**Arabidopsis thaliana Small ubiquitin-related modifier 2 (SUMO2)**

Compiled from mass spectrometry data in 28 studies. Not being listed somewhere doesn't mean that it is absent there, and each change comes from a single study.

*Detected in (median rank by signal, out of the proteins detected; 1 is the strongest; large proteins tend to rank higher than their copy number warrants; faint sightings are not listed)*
cultured cells | rank 190 of 2800 (1 study)
mature pollen | rank 700 of 3700 (1 study)
leaf epidermis (Arabidopsis thaliana with Fusarium graminearum) | rank 1100 of 3600 (1 study)
leaf | rank 1300 of 3200 (5 studies, 700 to 1500)
seedling | rank 1800 of 5000 (7 studies, 590 to 2800)
root | rank 2200 of 6200 (2 studies, 1800 to 2500)
rosette | rank 1800 of 4000 (2 studies, 1300 to 2300)
whole plant | rank 2100 of 4600 (4 studies, 1800 to 3100)
shoot | rank 2100 of 4400 (3 studies, 2100 to 2400)
cell suspension culture | rank 2500 of 4800 (1 study)

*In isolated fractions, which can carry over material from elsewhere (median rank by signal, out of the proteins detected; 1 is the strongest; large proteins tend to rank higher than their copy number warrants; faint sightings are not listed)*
hypocotyl, cytosol | rank 510 of 2900 (1 study)

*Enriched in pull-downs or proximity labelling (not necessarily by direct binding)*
anti-GFP pull-downs from nuclei-enriched extracts of leaves of transgenic Arabidopsis thaliana plants | TRB1-GFP pull-down vs EDS1-GFP background control | 2.3× (n=3)
anti-GFP pull-downs from Arabidopsis thaliana root cultures expressing SCE1-mVenus | SCE1-mVenus pull-down vs VAM3-mVenus and SHR-mVenus negative-control pull-downs | quantified only in SCE1 control (n=3)

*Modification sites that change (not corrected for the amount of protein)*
K41 ubiquitination (K-ε-GG) (Q9FLP6): 10-day-old Arabidopsis thaliana seedlings | dexamethasone (10 µM, 6 h, VND7 induction) vs mock, in VND7-VP16-GR line | 3.7× lower (n=4)